## Caenorhabditis elegans RICTOR_N domain-containing protein (rict-1)

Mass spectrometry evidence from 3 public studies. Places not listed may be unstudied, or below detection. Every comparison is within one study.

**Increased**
insoluble protein aggregates from Caenorhabditis elegans | day 6 vs day 0, wild type | 1.8x (n=3)
whole adult C. elegans worms | day 5 vs day 1 of adulthood, wild type | 2.4x (n=4)

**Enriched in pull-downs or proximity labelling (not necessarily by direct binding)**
antiserum co-immunoprecipitations from lysate of mixed-stage Caenorhabditis elegans worms | Sip1 pull-down vs pre-immune serum control, at 20 °C | quantified only in Sip1 20 °C (n=3)
antiserum co-immunoprecipitations from lysate of mixed-stage Caenorhabditis elegans worms | Hsp16.2 pull-down vs pre-immune serum control, at 20 °C | quantified only in Hsp16.2 20 °C (n=3)